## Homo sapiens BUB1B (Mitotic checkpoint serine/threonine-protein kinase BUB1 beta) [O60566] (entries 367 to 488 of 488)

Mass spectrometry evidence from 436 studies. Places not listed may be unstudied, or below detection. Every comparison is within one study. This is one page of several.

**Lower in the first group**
  immortalized human KM155C25 skeletal muscle satellite cells | differentiation day 2 (48 h) vs proliferating myoblasts (day -1) | 2.4× (n=3)
  immortalized human KM155C25 skeletal muscle satellite cells | differentiation day 3 (72 h) vs proliferating myoblasts (day -1) | 2.8× (n=3)
  immortalized human KM155C25 skeletal muscle satellite cells | differentiation day 4 (96 h) vs proliferating myoblasts (day -1) | 3× (n=3)
  human LNCaP cells | compound T (48 h) vs DMSO | 2.5× (n=3)
  human LUHMES cells differentiated towards neurons in culture | day 15 of differentiation vs day 0, wild type | quantified only in WT day 0 (n=3)
  human MDA-MB-231 breast cancer cells | palbociclib (7 days) vs DMSO, in serum-containing medium | 2.3× (n=2)
  human MDA-MB-231 breast cancer cells | palbociclib (7 days) vs DMSO, serum-free medium for the last 24 h | 1.8× (n=3)
  human MIA PaCa-2 pancreatic cancer cells | JPH203 vs untreated | 1.7× (n=3)
  human MM.1S multiple myeloma cells | palbociclib (24 h) vs DMSO | 2.4× (n=2)
  human MM.1S multiple myeloma cells | YKL-06-102 (24 h) vs DMSO | 2.1× (n=2)
  human MM1.S multiple myeloma cells | dexamethasone vs solvent control | 1.8× (n=4)
  human MM1.S multiple myeloma cells | dexamethasone plus spironolactone 10 µM vs solvent control | 1.5× (n=4)
  human MM.1S multiple myeloma cells | E14 (1 µM, 18 h) vs DMSO | 2× (n=4)
  human MOLM-14 acute myeloid leukemia cells | 100 nM crenolanib vs DMSO control | 1.7× (n=3)
  human MOLM-14 acute myeloid leukemia cells | crenolanib plus HPI-1 combination vs DMSO control | 2.1× (n=3)
  human NB1 neuroblastoma cells | ALKAL2 with lorlatinib vs ALKAL2 alone, 24 h | 2× (n=2)
  human NCI-H1944 lung adenocarcinoma cells | IFN-γ (48 h) vs no IFN-γ, both with negative control siRNA | 1.5× (n=3)
  human NCI-H1944 lung adenocarcinoma cells | IFN-γ (48 h) vs no IFN-γ, both with PTP4A1 siRNA | 1.9× (n=3)
  neural progenitor cells differentiated from human induced pluripotent stem cells vs human induced pluripotent stem cells | neural progenitor cells vs pluripotent stem cells | 2.8× (n=6)
  3D neural stem cell spheroids derived from human SBAD2 iPSCs by neural induction vs human SBAD2 induced pluripotent stem cells | day 21 neural stem cells vs day 0 iPSCs | quantified only in hiPSC D0 (n=5)
  human OMM2.5 uveal melanoma cells expressing Cas9 with a doxycycline-inducible CDS2 sgRNA | doxycycline-induced CDS2 knockout vs DMSO vehicle | 3.1× (n=3)
  human PANC-1 pancreatic cancer cells | PRLX-93936 (500 nM, 10 h) vs DMSO | 1.7× (n=3)
  human PANC-1 pancreatic cancer cells | RMC-7977 (24 h) vs DMSO | 2× (n=3)
  human PANC-1 pancreatic cancer cells | RMC-7977 (168 h) vs DMSO | 2.2× (n=3)
  human pancreatic ductal adenocarcinoma cells | sotorasib (5 days) vs DMSO | 2.6× (n=3)
  pancreatic cells differentiated in vitro from human embryonic stem cell line HUES8 | day 59 duct-like organoids vs day 13 pancreatic progenitors | 1.8× (n=3)
  human PaTu-8902 pancreatic cancer cells | 5 uM brequinar (24 h) vs DMSO | 1.3× (n=3)
  human PaTu-8988T pancreatic cancer cells | 5 uM brequinar (24 h) vs DMSO | 2.2× (n=3)
  human PC3 cells | compound T (48 h) vs DMSO | 2.6× (n=3)
  human PC-3 prostate cancer cells | β-boswellic acid (50 µM, 48 h) vs untreated | 4.5× (n=3)
  human POE Ewing sarcoma cells with doxycycline-inducible EWSR1-FLI1 shRNA | doxycycline-induced EWSR1-FLI1 knockdown vs untreated | 1.7× (n=3)
  human RD-ES Ewing sarcoma cells with doxycycline-inducible EWSR1-FLI1 shRNA | doxycycline-induced EWSR1-FLI1 knockdown vs untreated | 1.9× (n=3)
  human SH-SY5Y neuroblastoma cells | FT671 vs DMSO, undifferentiated | 2.8× (n=3)
  human SH-SY5Y neuroblastoma cells | retinoic acid then retinoic acid plus TPA in 10% FBS for 6 days vs undifferentiated | 2.2× (n=3)
  human SH-SY5Y neuroblastoma cells | differentiation for 10 days vs undifferentiated, wild type | 7× (n=3)
  human SK-ES-1 Ewing sarcoma cells with doxycycline-inducible EWSR1-FLI1 shRNA | doxycycline-induced EWSR1-FLI1 knockdown vs untreated | 1.9× (n=3)
  human SK-MEL-2 melanoma cells | CDS2 knockout vs control sgRNA | 1.5× (n=4)
  patient-derived SU-DIPGXIII diffuse midline glioma cells | FB23-2 (8 µM, 24 h) vs DMSO | quantified only in DMSO control (n=3)
  human SW1222 colorectal cancer cells | hypoxia vs normoxia, both at pH 6.4 | 2.8× (n=3)
  human SW1222 colorectal cancer cells | acidic pH 6.4 vs pH 7.4, both in hypoxia | 2.3× (n=3)
  intact dorsal forebrain-enriched telencephalic organoids grown from human H9 embryonic stem cells | day 60 vs day 40 | 1.9× (n=3)
  intact dorsal forebrain-enriched telencephalic organoids grown from human H9 embryonic stem cells | day 90 vs day 60 | 1.6× (n=3)
  human U2OS osteosarcoma cells | Nutlin-3a (24 h) vs DMSO, in RFX7 knock-out cells | 1.7× (n=10)
  chromatin fraction of human U2OS cells | H2O2 (60 min) vs untreated | 2× (n=4)
  human U937 promonocytic cells | DON vs untreated | 1.5× (n=3)
  human U937 promonocytic cells | DON plus prostratin vs untreated | 1.6× (n=3)
  human UM-Chor1 chordoma cells expressing Cas9 | TBXT-inhibiting DARPin D4 vs control DARPin E3_5, both with non-targeting sgRNA | quantified only in control (n=3)
  human UM-Chor1 chordoma cells expressing Cas9 | TBXT-inhibiting DARPin D4 vs control DARPin E3_5, both with IGFBP3 knockout | quantified only in IGFBP3 KO (n=3)
  human VCaP prostate cancer cells after 2 days in hormone-deprived medium | 1 nM R1881 for 28 h vs DMSO | 2.8× (n=3)

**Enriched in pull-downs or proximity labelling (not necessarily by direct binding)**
  anti-FLAG pull-downs from human 293FT cells | FLAG-SPSB1 pull-down vs empty vector pull-down | quantified only in SPSB1 bait (n=4)
  anti-FLAG pull-downs from human 293GP cells | FLAG-RSK3 pull-down vs empty FLAG vector pull-down | quantified only in FLAG-RSK3 (n=3)
  streptavidin pull-downs from human cells expressing miniTurbo-OPTN-GFP | biotin labeling vs no biotin, both after bafilomycin A1 pretreatment | 13× (n=4)
  anti-HA pull-downs from human cultured cells arrested in mitosis with nocodazole and treated with BI-2536 | PLK1-3HA pull-down vs control pull-down | 7.6× (n=6)
  streptavidin pull-downs of biotinylated proteins from human Flp-In T-REx 293 cells expressing FLAG-TurboID constructs | FLAG-TurboID-UPF1 vs FLAG-TurboID alone, in wild-type cells | quantified only in UPF1 WT (n=3)
  chromatin immunoprecipitates from doxycycline-induced human H9-TCF7L1 embryonic stem cells | anti-FLAG (FLAG-TCF7L1) pull-down vs IgG control | 6.3× (n=3)
  streptavidin pull-downs of biotinylated proteins from human HEK293 Flp-In T-REx cells carrying BirA*-FLAG-HDLBP | BirA*-FLAG-HDLBP induced (doxycycline) vs uninduced, both with biotin | quantified only in HDLBP BioID (n=2)
  streptavidin pull-downs of biotinylated proteins from human HEK293 Flp-In T-REx cells expressing FLAG-TurboID constructs | RNPS1 C-terminal deletion-TurboID vs NLS-TurboID control | quantified only in RNPS1 DelC (n=4)
  streptavidin pull-downs of biotinylated proteins from human HEK293 Flp-In T-REx cells expressing FLAG-TurboID constructs | RNPS1 RRM-TurboID vs NLS-TurboID control | quantified only in RNPS1 RRM (n=4)
  streptavidin pull-downs of biotinylated proteins from human Flp-In T-REx HEK293 cells | TurboID-SCAPER pull-down vs untagged cells, both with combretastatin A4 | 2.1× (n=2)
  streptavidin pull-downs of biotinylated proteins from human HEK293 DPP9 knockout Flp-In T-REx cells | HA-miniTurboID-DPP9 pull-down vs DPP9 knockout cells without bait | quantified only in mTB-DPP9 bait (n=3)
  streptavidin pull-downs of biotinylated proteins from human HEK293 DPP9 knockout Flp-In T-REx cells | HA-miniTurboID-DPP9 S730A pull-down vs cells without bait, both with thapsigargin | 15× (n=2)
  Strep affinity pull-downs from human HEK293T cells | TwinStrep-AMPK alpha1 pull-down vs vector control pull-down | 7.2× (n=3)
  streptavidin pull-downs from human HEK293T cells transiently expressing BirA* fusion proteins | BirA*-LSD1 pull-down vs BirA*-NLS | 2.8× (n=3)
  streptavidin pull-downs from human HEK293T cells transiently expressing BirA* fusion proteins | HDAC1-BirA* pull-down vs BirA*-NLS | 2.7× (n=3)
  streptavidin pull-downs from human HEK293T cells transiently expressing BirA* fusion proteins | BirA*-PHF21A pull-down vs BirA*-NLS | 3.5× (n=3)
  streptavidin pull-downs from human HEK293T (Flp-In T-REx 293) cells with tetracycline-induced expression of the biotin ligase BirA*, grown with biotin | PSMC2-BirA* pull-down vs BirA* alone | 4× (n=4)
  BioID streptavidin pull-downs from human HEK293T cells | TRMT112-BirA* pull-down vs BirA* alone | 3.5× (n=5)
  streptavidin-bead pull-downs from human HEK293T cell lysate | nucleosome pull-down vs empty beads | quantified only in nucleosome (n=3)
  streptavidin-bead pull-downs from human HEK293T cell lysate | chromatosome (unmodified H1.2) pull-down vs empty beads | quantified only in chromatosome unmodified (n=3)
  streptavidin pull-downs of biotinylated proteins from human HEK-293T cells transduced with lentiviral constructs | TurboID::SQSTM1 pull-down vs TurboID alone | 6.4× (n=4)
  immunoprecipitates from human JJN3 myeloma cells | anti-DCAF1 pull-down vs IgG pull-down, VPR08 (300)-treated cells | 2.4× (n=3)
  streptavidin BioID pull-downs from human LX-2 hepatic stellate cells | BirA-TAZ pull-down vs BirA empty | quantified only in BirA-TAZ (n=3)
  anti-GFP pull-downs from human hTERT-RPE1 WDR34-knockout cells stably expressing GFP-tagged proteins | GFP-WDR34 full-length pull-down vs GFP alone | 2.4× (n=2)

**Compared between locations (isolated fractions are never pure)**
  Homo sapiens | fibroblasts vs iPSCs | 4.6× lower (n=3)
  Homo sapiens | foreskin fibroblasts vs H9 embryonic stem cells | 1.9× lower (n=3)
  Homo sapiens | foreskin fibroblasts vs HS980 embryonic stem cells | 2.6× lower (n=3)
  human HEK293T cells expressing cleavable epitope-tagged REEP5 | microsomes vs cell lysate | 1.8× lower (n=3)
  Homo sapiens | HepG2 cells vs PH5CH hepatocytes | 5.9× lower (n=3)
  Homo sapiens | HLE cells vs PH5CH hepatocytes | 2.3× lower (n=3)
  Homo sapiens | HT-29 cells vs iPSCs | 2.3× lower (n=3)
  human neural stem cells | nucleus vs cytosol | 2× lower (n=4)
  Homo sapiens | ductal organoids vs exocrine tissue | 4.9× higher (n=2)
  Homo sapiens | RKO cells vs iPSCs | 2.1× lower (n=3)
  Homo sapiens | skull vs pelvis | 2.6× higher (n=15)

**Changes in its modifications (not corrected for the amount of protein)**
  K438 acetylation (O60566): human HAP1 cells | HDAC3 knockout with catalytically inactive HDAC3 vs wild type | 1.3× higher (n=3)
  S1043 phosphorylation (O60566): human BT-474 cells | 10% serum (10 min) vs untreated | 1.8× lower (n=4)
  S1043 phosphorylation (O60566): human DLD-1 cells | 10% serum (10 min) vs untreated | 40× lower (n=4)
  S1043 phosphorylation (O60566): human MIA PaCa-2 pancreatic cancer cells | MRTX1257 (24 h) vs DMSO | 1.9× lower (n=4)
  S1043 phosphorylation (O60566): human pancreatic ductal adenocarcinoma cells | copanlisib (24 h) vs vehicle control (24 h) | 2.4× lower (n=3)
  S1043 phosphorylation (O60566): human pancreatic ductal adenocarcinoma cells | copanlisib plus subasumstat (24 h) vs vehicle control (24 h) | 2.9× lower (n=3)
  S1043 phosphorylation (O60566): human RPE-1 retinal pigment epithelial cells | DYRK1A(WT)-SFB overexpression vs parental | 2.4× lower (n=4)
  S1043 phosphorylation (O60566): human RPE-1 retinal pigment epithelial cells | kinase-dead DYRK1A(K188R)-SFB vs wild-type DYRK1A-SFB overexpression | 2.4× higher (n=4)
  S1043 phosphorylation (O60566): human U251 glioblastoma cells | 10 µM ALGERNON (72 h) vs untreated | 1.8× higher (n=4)
  S384 phosphorylation (O60566): human retinal pigment epithelial cells | okadaic acid vs untreated | 1.9× higher (n=3)
  S384 phosphorylation (O60566): human RPE-1 retinal pigment epithelial cells | DYRK1A(WT)-SFB overexpression vs parental | 11× lower (n=4)
  S384 phosphorylation (O60566): human RPE-1 retinal pigment epithelial cells | kinase-dead DYRK1A(K188R)-SFB vs wild-type DYRK1A-SFB overexpression | 10× higher (n=4)
  S384 phosphorylation (O60566): human pluripotent stem cells differentiating into cerebral organoids | 8 days vs 0 min of differentiation | 2.1× lower (n=4)
  S435 phosphorylation (O60566): human BL-2 Burkitt lymphoma cells | 30 min anti-IgM stimulation vs unstimulated, both with DMSO solvent | 2.4× lower (n=2)
  S435 phosphorylation (O60566): human pluripotent stem cells differentiating into cerebral organoids | 4 days vs 0 min of differentiation | 1.6× lower (n=4)
  S435 phosphorylation (O60566): human pluripotent stem cells differentiating into cerebral organoids | 8 days vs 0 min of differentiation | 1.5× lower (n=4)
  S435 phosphorylation (O60566): human SW-480 colorectal adenocarcinoma cells | LB-100 (4 µM, 12 h) vs untreated | 1.9× higher (n=4)
  S509 phosphorylation (O60566): human retinal pigment epithelial cells | okadaic acid vs untreated | 1.7× higher (n=3)
  S543 phosphorylation (O60566): human BL-2 Burkitt lymphoma cells | 30 min anti-IgM stimulation vs unstimulated, both with DMSO solvent | 1.4× higher (n=2)
  S543 phosphorylation (O60566): human pancreatic ductal adenocarcinoma cells | copanlisib (24 h) vs vehicle control (24 h) | 1.9× lower (n=3)
  S543 phosphorylation (O60566): human pancreatic ductal adenocarcinoma cells | copanlisib plus subasumstat (24 h) vs vehicle control (24 h) | 2.2× lower (n=3)
  S543 phosphorylation (O60566): human pluripotent stem cells differentiating into cerebral organoids | 4 days vs 0 min of differentiation | 1.7× lower (n=4)
  S543 phosphorylation (O60566): human pluripotent stem cells differentiating into cerebral organoids | 8 days vs 0 min of differentiation | 1.9× lower (n=4)
  S543 phosphorylation (O60566): human U251 glioblastoma cells | 10 µM ALGERNON (72 h) vs untreated | 1.9× higher (n=4)
  S670 phosphorylation (O60566): human NCI-H358 lung cancer cells | MRTX1257 (24 h) vs DMSO | 1.6× lower (n=4)
  S670 phosphorylation (O60566): human HCT116 cells | Salmonella infection (30 min) vs uninfected | 1.8× higher (n=3)
  S670 phosphorylation (O60566): human HCT116 cells | Salmonella infection (2 h) vs uninfected | 2.6× higher (n=3)
  S670 phosphorylation (O60566): human HCT116 cells | Salmonella infection for 2 h vs 30 min | 1.5× higher (n=3)
  S670 phosphorylation (O60566): human pancreatic ductal adenocarcinoma cells | copanlisib (24 h) vs vehicle control (24 h) | 2.2× lower (n=3)
  S670 phosphorylation (O60566): human pancreatic ductal adenocarcinoma cells | copanlisib plus subasumstat (24 h) vs vehicle control (24 h) | 2.4× lower (n=3)
  S670 phosphorylation (O60566): human RPE-1 retinal pigment epithelial cells | DYRK1A(WT)-SFB overexpression vs parental | 2.6× lower (n=4)
  S670 phosphorylation (O60566): human RPE-1 retinal pigment epithelial cells | kinase-dead DYRK1A(K188R)-SFB vs wild-type DYRK1A-SFB overexpression | 2.4× higher (n=4)
  S670 phosphorylation (O60566): human pluripotent stem cells differentiating into cerebral organoids | 4 days vs 0 min of differentiation | 2× lower (n=4)
  S670 phosphorylation (O60566): human pluripotent stem cells differentiating into cerebral organoids | 8 days vs 0 min of differentiation | 1.9× lower (n=4)
  S676 phosphorylation (O60566): human MIA PaCa-2 pancreatic cancer cells | MRTX1257 (24 h) vs DMSO | 1.4× lower (n=4)
  T1042 phosphorylation (O60566): human MIA PaCa-2 cells | 10% serum (10 min) vs untreated | 24× higher (n=4)
  Y404 phosphorylation (O60566): human SW620 colorectal carcinoma cells | regorafenib, selumetinib, vemurafenib and GDC-0994 combination vs vehicle | 2.1× lower (n=2)
  Y404 tyrosine phosphorylation (O60566): human TMD8 B-cell lymphoma cells expressing analog-sensitive CSK-T266G | 3-IB-PP1 (120 min) vs DMSO | 1.8× lower (n=2)